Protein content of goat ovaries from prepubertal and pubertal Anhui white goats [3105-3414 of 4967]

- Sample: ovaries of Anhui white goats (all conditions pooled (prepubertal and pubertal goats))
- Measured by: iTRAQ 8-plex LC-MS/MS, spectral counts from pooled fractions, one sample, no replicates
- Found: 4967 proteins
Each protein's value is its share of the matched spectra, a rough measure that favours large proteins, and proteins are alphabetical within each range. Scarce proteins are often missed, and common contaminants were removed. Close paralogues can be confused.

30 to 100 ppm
3 beta-hydroxysteroid dehydrogenase/Delta 5-->4-isomerase (3BHSD); Uncharacterized protein (A0A452DJM5); PWI domain-containing protein (A0A452FH28); Glia maturation factor (A0A8C2NJJ1); SH3 domain-containing protein (A0A8C2NK42); Tropomyosin alpha-1 chain (A0A8C2NKX4); Translocase of outer mitochondrial membrane 34 (A0A8C2P3H3); Transmembrane protein 209 (A0A8C2P6M4); Lipase maturation factor (A0A8C2PDV6); Deoxyribonuclease TATDN1 (A0A8C2PFZ0); Calsyntenin-1 (A0A8C2RCS5); Threonine synthase N-terminal domain-containing protein (A0A8C2RIM5); Ca2+-dependent activator protein for secretion a (A0A8C2S4I3); Basement membrane-specific heparan sulfate proteoglycan core protein (A0A8C2SDJ3); Acetoacetyl-CoA synthetase (AACS); Mitochondrial potassium channel ATP-binding subunit (ABCB8); ATP binding cassette subfamily D member 3 (ABCD3); ATP-binding cassette sub-family F member 2 (ABCF2); Palmitoyl-protein thioesterase ABHD10, mitochondrial (ABHD10); Long-chain-fatty-acid--CoA ligase ACSBG1 (ACSBG1); Acireductone dioxygenase (ADI1); Adiposis regulatory factor (ADIRF); ADP-ribosylhydrolase ARH1 (ADPRH).
Arf-GAP domain and FG repeat-containing protein 1 (AGFG1); A-kinase anchoring protein 8 like (AKAP8L); Aldehyde dehydrogenase 1A1 (ALDH1A3); Alpha-1,3/1,6-mannosyltransferase ALG2 (ALG2); Ankyrin repeat and LEM domain-containing protein 2 (ANKLE2); Ankyrin repeat domain 13A (ANKRD13A); Arb2 domain-containing protein (ARB2A); ADP-ribosylation factor-like protein 2 (ARL2); Sugar phosphate phosphatase (ARMT1); Arpin (ARPIN); Arylsulfatase A (ARSA); ArfGAP with SH3 domain, ankyrin repeat and PH domain 1 (ASAP1); Sodium/potassium-transporting ATPase subunit beta (ATP1B3); V-type proton ATPase subunit F (ATP6V1F); Beta-1,4-glucuronyltransferase 1 (B4GAT1); 2-oxoisovalerate dehydrogenase subunit beta, mitochondrial (BCKDHB); Biogenesis of lysosome-related organelles complex 1 subunit 1 (BLOC1S1); BCL2 interacting protein 1 (BNIP1); BolA-like protein 1 (BOLA1); Protein BRICK1 (BRK1); BRO1 domain-containing protein BROX (BROX); Transcription factor BTF3 (BTF3); Bystin like (BYSL).
Calumenin (CALU); Caspase-3 (CASP3); Coiled-coil and C2 domain-containing protein 1B (CC2D1B); Coiled-coil domain containing 12 (CCDC12); Copper chaperone for superoxide dismutase (CCS); CCZ1 homolog, vacuolar protein trafficking and biosis associated (CCZ1); CD200 molecule (CD200); Pre-mRNA-processing factor 17 (CDC40); Cyclin-dependent kinase 4 (CDK6); Cyclin-dependent kinase 9 (CDK9); CDV3 homolog (CDV3); Charged multivesicular body protein 4A (CHMP4A); Charged multivesicular body protein 5 (CHMP5); Hexosyltransferase (CHPF); Chloride channel CLIC-like protein 1 (CLCC1); C-type lectin domain family 14 member A (CLEC14A); ATP-dependent clpX-like chaperone, mitochondrial (CLPX); Conserved oligomeric Golgi complex subunit 8 (COG8); COMM domain containing 10 (COMMD10); 2-methoxy-6-polyprenyl-1,4-benzoquinol methylase, mitochondrial (COQ5); Serine/threonine-protein phosphatase CPPED1 (CPPED1); protein disulfide-isomerase (CRELD2); Cysteine-rich protein 1 (CRIP1).
Cysteine-rich protein 2 (CRIP2); Cleavage stimulation factor subunit 2 (CSTF2); C-terminal-binding protein 2 (CTBP2); Cathepsin F (CTSF); Cathepsin Z (CTSZ); CTTNBP2 N-terminal like (CTTNBP2NL); Pre-mRNA-splicing factor CWC22 homolog (CWC22); Cytochrome P450 family 2 subfamily J member 30 (CYP2J30); Aspartate--tRNA ligase, mitochondrial (DARS2); dCTP pyrophosphatase 1 (DCTPP1); DENN domain containing 10 (DENND10); DENN domain containing 2B (DENND2B); 7-dehydrocholesterol reductase (DHCR7); DNA methyltransferase 1-associated protein 1 (DMAP1); Deoxyribonuclease-2-alpha (DNASE2); Dolichol-phosphate mannosyltransferase subunit 1 (DPM1); Enhancer of mRNA-decapping protein 3 (EDC3); [histone H3]-lysine(9) N-methyltransferase (EHMT2); EI24 autophagy associated transmembrane protein (EI24); Eukaryotic translation initiation factor 1 (EIF1); Zinc phosphodiesterase ELAC protein 2 (ELAC2); Elongin-C (ELOC); Elongator complex protein 2 (ELP2).
Ectonucleoside triphosphate diphosphohydrolase 5 (ENTPD5); Protein 4.1 (EPB41); Ephrin type-B receptor 4 (EPHB4); Ecotropic viral integration site 5 like (EVI5L); RNA-binding protein EWS (EWSR1); Exosome complex component RRP46 (EXOSC5); Exosome component 7 (EXOSC7); Coagulation factor X (F10); Junctional adhesion molecule A (F11R); Protein FAM136A (FAM136A); Ferritin (FTL); GDP-fucose protein O-fucosyltransferase (FUT11); Galactose-1-phosphate uridylyltransferase (GALT); Growth arrest-specific protein 7 (GAS7); Glutamate--cysteine ligase regulatory subunit (GCLM); GIT ArfGAP 2 (GIT2); Golgi-associated plant pathogenesis-related protein 1 (GLIPR2); Mannose-1-phosphate guanylyltransferase regulatory subunit alpha (GMPPA); G protein subunit alpha 12 (GNA12); G protein subunit alpha i3 (GNAI3); G protein subunit beta 1 (GNB1); Glucosamine-6-phosphate isomerase (GNPDA2); Golgi membrane protein 1 (GOLM1).
Golgi phosphoprotein 3 (GOLPH3); GPI-anchor transamidase component GPAA1 (GPAA1); Transcription initiation factor IIA subunit 2 (GTF2A2); General transcription factor 3C polypeptide 5 (GTF3C5); H1.1 linker histone, cluster member (H1-1); HAUS augmin like complex subunit 5 (HAUS5); Histone deacetylase (HDAC1); Hdc homolog, cell cycle regulator (HECA); HEXIM P-TEFb complex subunit 1 (HEXIM1); High mobility group nucleosome binding domain 1 (HMGN1); Heme oxygenase 1 (HMOX2); HCLS1-binding protein 3 (HS1BP3); Heparan-sulfate 6-O-sulfotransferase (HS6ST2); Inactive hydroxysteroid dehydrogenase-like protein 1 (HSDL1); Intraflagellar transport protein 172 homolog (IFT172); Immunoglobulin superfamily member 10 (IGSF10); Inositol polyphosphate 1-phosphatase (INPP1); Integrator complex subunit 11 (INTS11); Integrator complex subunit 3 (INTS3); Immunoglobulin superfamily containing leucine-rich repeat protein (ISLR); Protein IWS1 homolog (IWS1); Kin of IRRE-like protein 1 (KIRREL1); Ragulator complex protein LAMTOR1 (LAMTOR1).
Lectin, mannose binding 2 like (LMAN2L); Thiol methyltransferase 1A (LOC102168424); TRIM5 alpha (LOC102173185); Purine nucleoside phosphorylase (LOC102176691); Ig-like domain-containing protein (LOC102189356); Large ribosomal subunit protein eL43 (LOC108636730); MAGE family member D2 (MAGED2); alpha-mannosidase (MAN2C1); Dual specificity mitogen-activated protein kinase kinase 1 (MAP2K1); Dual specificity mitogen-activated protein kinase kinase 4 (MAP2K4); Mitogen-activated protein kinase kinase kinase kinase (MAP4K5); Stress-activated protein kinase JNK (MAPK9); Microtubule-associated protein RP/EB family member 3 (MAPRE3); Protein max (MAX); Methyl-CpG binding domain protein 3 (MBD3); Leukocyte receptor cluster member 4 (MBOAT7); Alpha-1,6-mannosyl-glycoprotein 2-beta-N-acetylglucosaminyltransferase (MGAT2); Multimerin-2 (MMRN2); MOB kinase activator 2 (MOB2); Adenylyltransferase and sulfurtransferase MOCS3 (MOCS3); Myelin protein P0 (MPZ); Large ribosomal subunit protein mL39 (MRPL39); Mitochondrial ribosomal protein S22 (MRPS22).
Protein misato homolog 1 (MSTO1); Uncharacterized protein (MTHFD2); phosphatidylinositol-3,5-bisphosphate 3-phosphatase (MTMR3); Maturin (MTURN); Integrin beta (MYL4); N-terminal amino-acid N(alpha)-acetyltransferase NatA (NAA10); N-alpha-acetyltransferase 25, NatB auxiliary subunit (NAA25); N-acylethanolamine-hydrolyzing acid amidase (NAAA); Gamma-soluble NSF attachment protein (NAPG); Neurochondrin (NCDN); Neutral cholesterol ester hydrolase 1 (NCEH1); Ribosome quality control complex subunit NEMF (NEMF); Nuclear factor 1 (NFIX); Nischarin (NISCH); Nucleoside diphosphate kinase (NME3); N-myc and STAT interactor (NMI); Nicotinamide-nucleotide adenylyltransferase (NMNAT1); Glucocorticoid receptor (NR3C1); Netrin 1 (NTN1); Cytosolic Fe-S cluster assembly factor NUBP1 (NUBP1); Bis(5'-nucleosyl)-tetraphosphatase [asymmetrical] (NUDT2); ADP-sugar pyrophosphatase (NUDT5); Inositol polyphosphate 5-phosphatase OCRL (OCRL).
OXA1L mitochondrial inner membrane insertase (OXA1L); Serine/threonine-protein kinase OSR1 (OXSR1); Proteasomal ATPase-associated factor 1 (PAAF1); Polyadenylate-binding protein 2 (PABPN1); non-specific serine/threonine protein kinase (PAK1); 4a-hydroxytetrahydrobiopterin dehydratase (PCBD2); Phosphodiesterase 4D interacting protein (PDE4DIP); Collagen alpha-1(XVI) chain (PEF1); Peroxisomal biogenesis factor 19 (PEX19); Geranylgeranyl transferase type-1 subunit beta (PGGT1B); Phosphorylase b kinase regulatory subunit (PHKA2); PIH1 domain-containing protein 1 (PIH1D1); Polycystin-2 (PKD2); Phospholipase A2 (PLA2G4A); Plasminogen receptor with a C-terminal lysine (PLGRKT); Plexin domain containing 2 (PLXDC2); DNA polymerase delta interacting protein 2 (POLDIP2); Polymerase delta-interacting protein 3 (POLDIP3); DNA-directed RNA polymerase II subunit RPB4 (POLR2D); Paraoxonase (PON3); PPFIA binding protein 2 (PPFIBP2); Peptidyl-prolyl cis-trans isomerase (PPIH); RING-type E3 ubiquitin-protein ligase PPIL2 (PPIL2).
Serine/threonine-protein phosphatase (PPP1CB); Protein phosphatase 1 regulatory subunit 14 (PPP1R14B); Protein phosphatase 1 regulatory inhibitor subunit 2 (PPP1R2); Serine/threonine-protein phosphatase 4 regulatory subunit 1 (PPP4R1); 5'-AMP-activated protein kinase subunit gamma-1 (PRKAG1); Protein kinase C iota type (PRKCI); Serine/threonine-protein kinase (PRKD1); Phosphoribosyl pyrophosphate synthetase associated protein 1 (PRPSAP1); Proline rich coiled-coil 2A (PRRC2A); Hypoxanthine phosphoribosyltransferase (PRTFDC1); Proteasome subunit beta (PSMB2); Proteasome activator complex subunit 3 (PSME3); Pseudouridylate synthase 1 homolog (PUS1); Paxillin (PXN); Pyrroline-5-carboxylate reductase (PYCR2); Ras-related protein Rab (RAB32); RAB3A interacting protein like 1 (RAB3IL1); Rab-like protein 6 (RABL6); RAF proto-oncogene serine/threonine-protein kinase (RAF1); Ras association (RalGDS/AF-6) and pleckstrin homology domains 1 (RAPH1); RanBP-type and C3HC4-type zinc finger-containing protein 1 (RBCK1); Reticulocalbin-2 (RCN2); NADP-retinol dehydrogenase (RDH13).
RALBP1 associated Eps domain containing 1 (REPS1); Refilin B (RFLNB); Bifunctional lysine-specific demethylase and histidyl-hydroxylase (RIOX1); Regulator of MON1-CCZ1 (RMC1); Protein XRP2 (RP2); 60S ribosomal protein L32 (RPL32); Ribonuclease P protein subunit p30 (RPP30); Retinoic acid receptor RXR-gamma (RXRB); Serum amyloid A protein (SAA4); Somatomedin B and thrombospondin type 1 domain containing (SBSPON); Secretory carrier-associated membrane protein (SCAMP1); Protein transport protein SEC23 (SEC23B); 2-oxoadipate dehydrogenase complex component E1 (SEC61A2); Protein sel-1 homolog 1 (SEL1L); [histone H3]-lysine(4) N-methyltransferase (SETD1A); Beta-sarcoglycan (SGCB); SH3 domain containing 19 (SH3D19); Sedoheptulokinase (SHPK); Shroom family member 2 (SHROOM2); protein acetyllysine N-acetyltransferase (SIRT1); NAD-dependent protein deacylase sirtuin-5, mitochondrial (SIRT5); Solute carrier family 29 member 1 (Augustine blood group) (SLC29A1); Single-strand-selective monofunctional uracil-DNA glycosylase 1 (SMUG1).
U1 small nuclear ribonucleoprotein A (SNRPA); Spermatosis associated serine rich 2 (SPATS2); Spectrin beta chain (SPTB); Single-stranded DNA-binding protein, mitochondrial (SSBP1); Translocon-associated protein subunit alpha (SSR1); STE20-related kinase adapter protein alpha (STRADA); Syntaxin-12 (STX12); Syntaxin-18 (STX18); Syntaxin-5 (STX5); SURF1-like protein (SURF1); Sushi, von Willebrand factor type A, EGF and pentraxin domain-containing protein 1 (SVEP1); Synaptotagmin (SYT1); Tetratricopeptide repeat, ankyrin repeat and coiled-coil containing 1 (TANC1); Tapasin (TAPBP); Tapasin-related protein (TAPBPL); Tax1-binding protein 3 (TAX1BP3); TBC1 domain family member 1 (TBC1D1); TBC1 domain family member 10B (TBC1D10B); TBC1 domain family member 8B (TBC1D8B); Serine/threonine-protein kinase TBK1 (TBK1); Mitochondrial import inner membrane translocase subunit (TIMM9); Metalloproteinase inhibitor 2 (TIMP2); Transmembrane p24 trafficking protein 5 (TMED5).
Transmembrane protein 201 (TMEM201); Ras-related protein Rab-3 (TMEM205); Transmembrane protein 263 (TMEM263); Tropomodulin 1 (TMOD1); TNF alpha induced protein 8 like 3 (TNFAIP8L3); Transportin 2 (TNPO2); TNF receptor-associated factor (TRAF2); E3 ubiquitin-protein ligase TRIM33 (TRIM33); Thyroid hormone receptor interactor 6 (TRIP6); Elongation factor Ts, mitochondrial (TSFM); Tetratricopeptide repeat protein 27 (TTC27); Tubulin alpha chain (TUBA4A); Gamma-tubulin complex component 6 (TUBGCP6); Ubiquitin-associated domain-containing protein 1 (UBAC1); Ubiquitin conjugating enzyme E2 Q1 (UBE2Q1); Ubiquitin-like domain-containing CTD phosphatase 1 (UBLCP1); UBX domain-containing protein 4 (UBXN4); Ufm1-specific protease 2 (UFSP2); Vesicle transport protein USE1 (USE1); Ubiquitin carboxyl-terminal hydrolase 19 (USP19); Protein VAC14 homolog (VAC14); Vesicle-associated membrane protein 7 (VAMP7); VPS26 retromer complex component B (VPS26B).
Vacuolar protein sorting-associated protein 28 homolog (VPS28); vesicle-fusing ATPase (VPS4A); WASH complex subunit 1 (WASHC1); pre-mRNA 3' end processing protein WDR33 (WDR33); WAS/WASL-interacting protein family member 1 (WIPF1); Pre-mRNA-splicing regulator WTAP (WTAP); E3 ubiquitin-protein ligase XIAP (XIAP); YTH domain-containing family protein (YTHDC1); Zinc finger C2HC domain-containing protein 1A (ZC2HC1A); Zinc finger CCCH-type containing 7B (ZC3H7B); Zinc finger protein 512 (ZNF512).